## WDR54 WD repeat-containing protein 54, Homo sapiens

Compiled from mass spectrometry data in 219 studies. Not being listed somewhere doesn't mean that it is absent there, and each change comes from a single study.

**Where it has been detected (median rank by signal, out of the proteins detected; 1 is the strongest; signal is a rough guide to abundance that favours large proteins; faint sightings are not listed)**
- 2-cell embryo | no. 1400 of 6100 (1 study)
- lung airway cells | no. 700 of 1500 (1 study)
- jejunal enteroids | no. 1600 of 6700 (1 study)
- germinal vesicle oocytes | no. 1600 of 6000 (1 study)
- differentiated neurons | no. 1500 of 3200 (1 study)
- air-liquid interface bronchial epithelial cultures (Homo sapiens with Rhinovirus C) | no. 1300 of 1900 (1 study)
- substantia nigra | no. 2200 of 5200 (1 study)
- bronchoalveolar lavage fluid | no. 1700 of 3200 (2 studies, 900 to 2500)
- small airway | no. 1600 of 2600 (1 study)
- nasal epithelium ALI culture | no. 2000 of 4300 (1 study)
- iPSC-derived midbrain progenitor cells | no. 2600 of 6700 (1 study)
- mammary xenograft tumor (Homo sapiens with Mus musculus) | no. 2800 of 8100 (1 study)
- nasal epithelium ALI culture (Homo sapiens with Severe acute respiratory syndrome coronavirus 2) | no. 2100 of 4300 (1 study)
- olfactory bulb | no. 1700 of 2700 (1 study)
- 1321N1 cells | no. 3500 of 11000 (1 study)
- pancreatic islets | no. 2800 of 6900 (1 study)
- brainstem organoids | no. 1900 of 3000 (1 study)
- bronchial epithelial cells | no. 2200 of 3700 (1 study)
- valve interstitial cells | no. 3100 of 7600 (1 study)
- lymphoma cell lines | no. 3400 of 9100 (1 study)
- cerebral cortex | no. 2800 of 6100 (2 studies)
- U251 cells | no. 3000 of 6600 (2 studies, 2200 to 3800)
- sperm | no. 3000 of 6800 (2 studies, 2700 to 3400)
- cerebral organoids | no. 3200 of 6800 (5 studies, 2100 to 4100)
- neural stem cells | no. 3600 of 8400 (2 studies, 3400 to 3800)
- OV81.2 cells | no. 3300 of 7200 (1 study)
- retinal pigment epithelium | no. 3400 of 7100 (1 study)
- dentate gyrus | no. 2900 of 4900 (1 study)
- white matter | no. 2500 of 3600 (1 study)
- iPSC-derived dopaminergic neurons | no. 3900 of 8800 (1 study)
- blastocyst | no. 3200 of 5800 (1 study)
- brain organoids (Homo sapiens with Oropouche virus) | no. 3000 of 5200 (1 study)
- SK-OV-3 cells | no. 2900 of 4900 (1 study)
- QBI-293 cells | no. 3500 of 7000 (1 study)
- choroid plexus organoids | no. 3400 of 6300 (1 study)
- cortical organoids | no. 3000 of 4700 (2 studies, 2300 to 3700)
- SCaBER cells | no. 3200 of 5400 (1 study)
- COR-L24 cells | no. 4000 of 8500 (1 study)
- A375 cells | no. 3700 of 7100 (4 studies, 3300 to 5600)
- iPSC-derived cardiomyocytes | no. 4100 of 8600 (2 studies, 2400 to 5700)
- U-87 MG cells | no. 4000 of 7900 (2 studies, 3400 to 4600)
- WM239A cells | no. 3800 of 7200 (1 study)
- CA1 region of hippocampus | no. 3300 of 5300 (1 study)
- HEK293T cells | no. 3800 of 7100 (17 studies, middle half 2600 to 4500)
- U2OS cells | no. 3900 of 7500 (6 studies, 2500 to 5500)
- hippocampus | no. 3100 of 4500 (2 studies, 2900 to 3200)
- HEK293A cells | no. 3000 of 4400 (1 study)
- SK-MEL-28 cells | no. 4800 of 11000 (1 study)
- entorhinal cortex | no. 3200 of 4800 (1 study)
- iPSC-derived neuronal cells | no. 4100 of 7600 (1 study)
- A431 cells | no. 3700 of 6200 (2 studies, 2500 to 4800)
- Ewing sarcoma cells | no. 4000 of 7300 (1 study)
- hESC-derived organoids | no. 4000 of 7200 (1 study)
- Ramos cells | no. 3500 of 5500 (2 studies, 2400 to 4600)
- HMC3 cells | no. 4300 of 8100 (2 studies, 4200 to 4300)
- PC-3 cells | no. 4600 of 9000 (1 study)
- HEK293 cells | no. 4200 of 7500 (16 studies, middle half 3600 to 4600)
- K029A cells | no. 3900 of 6300 (1 study)
- dermal fibroblasts | no. 4100 of 7100 (2 studies, 3500 to 4700)
- iPSC-derived neurons | no. 4300 of 7600 (2 studies, 4200 to 4400)
- A549 cells (Homo sapiens with Influenza B virus) | no. 3600 of 5300 (1 study)
- induced pluripotent stem cells | no. 4400 of 7900 (8 studies, middle half 4100 to 5000)
- NCI-H660 cells | no. 4800 of 9500 (1 study)
- HUVEC-CS cells | no. 3800 of 5900 (1 study)
- SK-N-BE(2) cells | no. 4400 of 7600 (1 study)
- LNCaP cells | no. 4400 of 7800 (2 studies, 4300 to 4600)
- A673 cells | no. 4000 of 6300 (1 study)
- Jurkat cells | no. 4400 of 7500 (8 studies, middle half 4000 to 4800)
- iPSC-derived neural cells | no. 4600 of 8300 (1 study)
- induced neurons | no. 4800 of 8700 (2 studies, 4600 to 4900)
- A2780 cells | no. 4500 of 7600 (2 studies, 3900 to 5000)
- prostate cancer organoids | no. 4300 of 7100 (1 study)
- A549-ACE2 cells (Homo sapiens with Severe acute respiratory syndrome-related coronavirus) | no. 4000 of 5700 (1 study)
- A549-ACE2 cells | no. 4000 of 5700 (1 study)
- MOLT-4 cells | no. 4100 of 6100 (1 study)
- articular chondrocytes | no. 4500 of 7200 (1 study)
- A549 cells | no. 4700 of 7800 (8 studies, middle half 4300 to 5400)
- SW480 cells | no. 5000 of 8800 (2 studies, 4100 to 5900)
- MDA-MB-468 cells | no. 5500 of 11000 (1 study)
- glioma stem cells | no. 4900 of 8500 (2 studies, 3500 to 6400)
- MelJuSo cells | no. 4400 of 6700 (1 study)
- RCC4 cells | no. 4300 of 6300 (1 study)
- iPSC-derived astrocytes (Homo sapiens with JC polyomavirus) | no. 4700 of 7600 (1 study)
- cardiac endothelial cells | no. 5000 of 8400 (1 study)
- glioblastoma cells | no. 4600 of 7200 (3 studies, 4400 to 5400)
- RKO cells | no. 4700 of 7400 (1 study)
- GAMG cells | no. 4600 of 7000 (2 studies)
- aortic endothelial cells | no. 5100 of 8600 (1 study)
- A549 cells (Homo sapiens with Simian adenovirus Y25 with Severe acute respiratory syndrome coronavirus 2) | no. 4400 of 6400 (1 study)
- cultured cancer cells | no. 5100 of 8300 (1 study)
- placenta barrier model | no. 4600 of 7000 (1 study)
- prefrontal cortex | no. 5200 of 8500 (1 study)
- brain endothelial cells | no. 5100 of 8500 (1 study)
- HAP1 cells | no. 4900 of 7800 (4 studies, 3200 to 5600)
- BLM cells | no. 4900 of 7700 (1 study)
- lung endothelial cells | no. 5200 of 8500 (1 study)
- NCI-H2030 cells | no. 5000 of 7900 (1 study)
- prostate cancer cells | no. 5600 of 9600 (1 study)
- MDA-MB-231 cells | no. 5000 of 7800 (2 studies, 3900 to 6200)
- hippocampal graft (Homo sapiens with Mus musculus) | no. 5000 of 7600 (1 study)
- MD55A3 cells | no. 5000 of 7700 (1 study)
- MM.1S cells | no. 5200 of 8300 (1 study)
- blood outgrowth endothelial cells | no. 5300 of 8300 (1 study)
- SK-MEL-147 cells | no. 5200 of 8000 (1 study)
- HUVEC | no. 5500 of 8900 (2 studies, 4900 to 6100)
- Flp-In 293 cells | no. 5100 of 7700 (1 study)
- MCF7 cells | no. 5300 of 8000 (3 studies, 4300 to 5500)
- HEK293 Flp-In cells | no. 5400 of 8400 (1 study)
- liver endothelial cells | no. 5500 of 8400 (1 study)
- PSN1 cells | no. 5600 of 8900 (1 study)
- kidney endothelial cells | no. 5500 of 8500 (1 study)
- LPS141 cells | no. 5400 of 8200 (1 study)
- iPSC-derived retinal pigment epithelium | no. 5200 of 7600 (1 study)
- kidney tubular epithelial cells | no. 5800 of 9200 (1 study)
- HCT116 cells | no. 5700 of 9000 (3 studies, 4100 to 6000)
- SH-SY5Y cells | no. 5700 of 8900 (4 studies, 3800 to 6200)
- HaCaT cells | no. 5800 of 9000 (2 studies, 5500 to 6000)
- PANC-1 cells | no. 5700 of 8600 (1 study)
- lentoid bodies | no. 5800 of 8700 (1 study)
- ovarian tumor | no. 5900 of 8900 (1 study)
- JJN-3 cells | no. 5700 of 8400 (1 study)
- D283 Med cells | no. 6200 of 9600 (1 study)
- HT-29 cells | no. 5900 of 8600 (2 studies, 5200 to 6500)
- T-REx-293 cells | no. 6100 of 8900 (1 study)
- embryoid bodies | no. 6300 of 9500 (1 study)
- lung | no. 6400 of 9800 (2 studies, 5600 to 7200)

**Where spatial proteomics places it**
- cytosol | U2OS cells, NCI-H727 cells, HEK293 cells, SGBS preadipocytes, iNeurons

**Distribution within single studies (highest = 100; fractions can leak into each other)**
- LCC2 cells 100, BT-549 cells 81, MCF7 cells 80, HCC1954 cells 55, down to HCC1187 cells 33
- MDA-MB-231 cells 100, BT-549 cells 95, MDA-MB-453 cells 74, SUM185PE cells 68, down to HCC1937 cells 42
- MOLT-17 cells 100, Jurkat cells 91, MOLT-14 cells 90, A3 cells 86, down to COG-LL-394h cells 26
- COR-L24 cells 100, TT cells 25, KYSE-270 cells 11, SU.86.86 cells 9
- HLE cells 100, HLF cells 98, SNU-182 cells 58, SNU-387 cells 16, down to PLC/PRF/5 cells 9
- HLE cells 100, HLF cells 97, SNU-182 cells 58, PH5CH-LTm cells 32, down to PLC/PRF/5 cells 9
- fractions of neural stem cells: cytosol 100, whole 73, nucleus 38

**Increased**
- adrenocortical tumour vs normal adrenal tissue [adrenal gland tissue from children]: 1.8× (n=32)
- 30 days of differentiation vs undifferentiated stem cells [human neocortex-derived neuroepithelial stem cell cultures]: 9.5× (n=3)
- 60 days of differentiation vs undifferentiated stem cells [human neocortex-derived neuroepithelial stem cell cultures]: 8.5× (n=3)
- 90 days of differentiation vs undifferentiated stem cells [human neocortex-derived neuroepithelial stem cell cultures]: 8.2× (n=3)
- 120 days of differentiation vs undifferentiated stem cells [human neocortex-derived neuroepithelial stem cell cultures]: 8.5× (n=2)
- miR-34a vs negative control siRNA [human HEK293T cells]: 1.4× (n=5)
- abasic-modified miR-34a vs negative control siRNA [human HEK293T cells]: 1.5× (n=5)
- MG132 vs DMSO in cysteine-free medium [human HEK293T cells]: 1.9× (n=4)
- day 4 vs day 0 of neuronal differentiation [H9 human embryonic stem cells differentiating into induced neurons by NGN2 induction]: 1.3× (n=2)
- day 6 vs day 0 of neuronal differentiation [H9 human embryonic stem cells differentiating into induced neurons by NGN2 induction]: 1.7× (n=2)
- day 8 vs day 0 of neuronal differentiation [H9 human embryonic stem cells differentiating into induced neurons by NGN2 induction]: 1.9× (n=2)
- day 10 vs day 0 of neuronal differentiation [H9 human embryonic stem cells differentiating into induced neurons by NGN2 induction]: 1.8× (n=2)
- day 12 vs day 0 of neuronal differentiation [H9 human embryonic stem cells differentiating into induced neurons by NGN2 induction]: 1.7× (n=2)
- day 7 of neuronal induction vs undifferentiated iPSCs [human iPSC-derived cells carrying doxycycline-inducible NGN2, cultured feeder-free]: 1.8× (n=3)
- day 14 of neuronal induction vs undifferentiated iPSCs [human iPSC-derived cells carrying doxycycline-inducible NGN2, cultured feeder-free]: 1.9× (n=3)
- iPSC 201B7 vs parental dermal fibroblasts [human induced pluripotent stem cells 201B7 vs human dermal fibroblasts HDF1388 in culture]: 2.3× (n=3)
- LPS (24 h) vs unstimulated [human iPSC-derived macrophages (KOLF2 line) differentiated in culture]: 3× (n=3)
- chronic BRAF-inhibitor resistant vs parental, both DMSO-treated [human K029A melanoma cells]: 2.1× (n=3)
- MALAT1 knockdown vs negative control [human LM3 hepatocellular carcinoma cells]: quantified only in MALAT1 knockdown (n=3)
- day 15 of differentiation vs day 0, wild type [human LUHMES cells differentiated towards neurons in culture]: 2.1× (n=3)
- cisplatin-resistant vs cisplatin-sensitive [human MDA-MB-231 triple-negative breast cancer cells]: 2.8× (n=3)
- doxycycline-induced EWSR1-FLI1 knockdown vs untreated [human MHH-ES-1 Ewing sarcoma cells with doxycycline-inducible EWSR1-FLI1 shRNA]: 1.6× (n=3)
- 10 µM TBBPA vs DMSO (8 days) [in vitro differentiated human SGBS adipocytes]: 2× (n=4)
- 10 µM TCBPA vs DMSO (8 days) [in vitro differentiated human SGBS adipocytes]: 1.7× (n=4)
- differentiated vs undifferentiated, wild type [human SH-SY5Y neuroblastoma cells]: 2.9× (n=3)
- 4 days vs 0 min of differentiation [human pluripotent stem cells differentiating into cerebral organoids]: 1.5× (n=4)
- 8 days vs 0 min of differentiation [human pluripotent stem cells differentiating into cerebral organoids]: 1.7× (n=4)
- hypoxia vs normoxia, both at pH 7.4 [human SW1222 colorectal cancer cells]: 3.4× (n=3)
- chemotherapy vs DMSO [human SW620 colorectal adenocarcinoma cells expressing HLA-A*03:01]: 1.7× (n=3)
- early-onset Alzheimer's disease vs age-matched cognitively unimpaired younger controls [post-mortem middle temporal lobe grey matter from human donors]: 1.7× (n=11)
- 2% DMSO vs N2B27 medium without DMSO [human naive pluripotent stem cells differentiated in 2D culture toward trophectoderm]: 1.5×

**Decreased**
- gefitinib (48 h) vs untreated, both with control siRNA [human A431 epidermoid carcinoma cells]: 1.4× (n=3)
- A. baumannii outer membrane vesicles (100 μg/ml, 3 h) vs PBS [human A549 lung epithelial cells]: 1.4× (n=5)
- osteogenic induction for 14 days vs growth medium (day 0), mock control cells [human ASC/TERT1 adipose-derived mesenchymal stem cells carrying an empty vector]: 1.7× (n=3)
- osteogenic induction for 14 days vs growth medium (day 0), control shRNA cells [human ASC/TERT1 adipose-derived mesenchymal stem cells carrying a control shRNA vector]: 2.4× (n=3)
- c9+FTLD-TDP vs healthy control [brain tissue from human donors]: 2× (n=10)
- SARS-CoV-2 infection vs mock, both vehicle-treated [primary normal human bronchial epithelial cells (NHBE) grown in culture]: 1.8× (n=6)
- ancestral SARS-CoV-2 (3 days) vs UV-inactivated ancestral virus [human Calu-3 lung adenocarcinoma cells]: 1.4× (n=3)
- ancestral SARS-CoV-2 (3 days) vs not infected [human Calu-3 lung adenocarcinoma cells]: 1.4× (n=3)
- alpha variant SARS-CoV-2 (3 days) vs not infected [human Calu-3 lung adenocarcinoma cells]: 1.5× (n=3)
- ancestral SARS-CoV-2 (7 days) vs UV-inactivated ancestral virus [human Calu-3 lung adenocarcinoma cells]: 1.3× (n=3)
- doxycycline-induced EWSR1-ERG knockdown vs untreated [human CHLA-25 Ewing sarcoma cells with doxycycline-inducible EWSR1-ERG shRNA]: 1.6× (n=3)
- STIL vs FOXJ1-negative epithelium [laser-microdissected epithelial cells from human fallopian tube lesions and high-grade serous carcinoma]: 4.1× (n=8)
- p53 signature vs FOXJ1-negative epithelium [laser-microdissected epithelial cells from human fallopian tube lesions and high-grade serous carcinoma]: 2.6× (n=5)
- invasive carcinoma vs FOXJ1-negative epithelium [laser-microdissected epithelial cells from human fallopian tube lesions and high-grade serous carcinoma]: 5.1× (n=6)
- indisulam (24 h) vs DMSO [human HCT116 cells]: 1.9× (n=6)
- venetoclax-azacitidine resistant subline vs parental [human HL-60 acute myeloid leukemia cells]: 3.4× (n=4)
- narciclasine (24 h) vs DMSO [human HMC3 microglial cells]: 3.6× (n=3)
- Torin2 (24 h) vs DMSO [human HMC3 microglial cells]: 4.4× (n=3)
- PHD2 and GSTP1 double knockout vs control [human HT29 colorectal cancer cells]: 2.4× (n=3)
- DMAG-17 (3 days) vs untreated [proliferative early-passage human IMR90 lung fibroblasts]: 2.6× (n=3)
- serum starvation (0.01% FBS, 1 day) vs complete medium [proliferative early-passage human IMR90 lung fibroblasts]: 1.5× (n=3)
- day 60 vs day 5 of maturation, wild type [human iPSC-derived cardiomyocytes]: 5.8× (n=3)
- day 60 vs day 5 of maturation, cTnC D65A mutant [human iPSC-derived cardiomyocytes]: 10× (n=3)
- day 7 of differentiation vs day 0 iPSCs [human Ff-I01 iPSCs differentiated into hepatocyte-like cells in 2D culture]: 2.4× (n=3)
- day 9 of differentiation vs day 0 iPSCs [human Ff-I01 iPSCs differentiated into hepatocyte-like cells in 2D culture]: 2.9× (n=3)
- day 11 of differentiation vs day 0 iPSCs [human Ff-I01 iPSCs differentiated into hepatocyte-like cells in 2D culture]: 5.8× (n=3)
- day 13 of differentiation vs day 0 iPSCs [human Ff-I01 iPSCs differentiated into hepatocyte-like cells in 2D culture]: 9.3× (n=3)
- day 21 of differentiation vs day 0 iPSCs [human Ff-I01 iPSCs differentiated into hepatocyte-like cells in 2D culture]: 26× (n=3)
- apical-out suspension culture vs Matrigel culture, both in differentiation medium for 6 days [human jejunal enteroids derived from adult stem cells]: 7× (n=4)
- pitavastatin (24 h) vs DMSO, in BRAF-inhibitor resistant cells [human K029A melanoma cells]: 1.5× (n=3)
- 10 nM R1881 vs ethanol vehicle [human LNCaP cells grown in charcoal-stripped serum medium]: 1.9× (n=3)
- tamoxifen-resistant (TAMR) vs parental, both serum-starved and unstimulated [human MCF7 breast cancer cells]: 1.6× (n=3)
- E14 (1 µM, 18 h) vs DMSO [human MM.1S multiple myeloma cells]: 3× (n=4)
- day 59 duct-like organoids vs day 13 pancreatic progenitors [pancreatic cells differentiated in vitro from human embryonic stem cell line HUES8]: 1.4× (n=3)
- compound T (48 h) vs DMSO [human PC3 cells]: 1.7× (n=3)
- signet ring carcinoma cells vs non-cancerous epithelial cells [laser-microdissected cells from formalin-fixed prostate tissue of a patient with signet ring cell carcinoma]: 3× (n=3)
- day 18 vs day 0 of neuronal induction, 3D culture [human ReNcell neural stem cells differentiated into neurons]: 1.6× (n=2)
- rosiglitazone vs DMSO (8 days) [in vitro differentiated human SGBS adipocytes]: 1.6× (n=3)
- 500 nM decitabine vs untreated [human SKOV3-IP1 ovarian cancer cells]: 2.7× (n=3)
- acidic pH 6.4 vs pH 7.4, both in hypoxia [human SW1222 colorectal cancer cells]: 2.5× (n=3)
- SW620 vs SW480 cells [human SW620 colorectal adenocarcinoma cells vs human SW480 colorectal adenocarcinoma cells]: 1.3× (n=3)
- temozolomide for 21 days vs untreated [human U251 glioblastoma cells under continuous temozolomide treatment]: 1.5× (n=5)

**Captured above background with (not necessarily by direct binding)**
- AKAP2 pull-down vs empty vector pull-down [Strep-Tactin pull-downs from human HEK293T cells]: quantified only in AKAP2 bait (n=3)

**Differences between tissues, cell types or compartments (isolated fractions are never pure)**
- nucleus vs cytosol, resting cells [Homo sapiens CD4+ T cells]: 6.7× lower (n=3)
- isolated cerebral vessels vs bulk cortical tissue [cortical brain tissue of healthy adult humans]: 6.8× lower (n=4)
- FOXJ1-positive vs FOXJ1-negative epithelium [laser-microdissected epithelial cells from human fallopian tube lesions and high-grade serous carcinoma]: 3.5× higher (n=25)
- nuclear fraction vs cytoplasmic fraction [Homo sapiens HEK293F cells]: 3.7× lower (n=4)
- HLE cells vs PH5CH hepatocytes [Homo sapiens]: 6.4× higher (n=3)
- nucleus vs whole cell input [human neural stem cells]: 1.8× lower (n=4)
- nucleus vs cytosol [human neural stem cells]: 2.5× lower (n=4)
- islets vs exocrine tissue, non-pregnant [Homo sapiens]: 3.5× higher (n=6)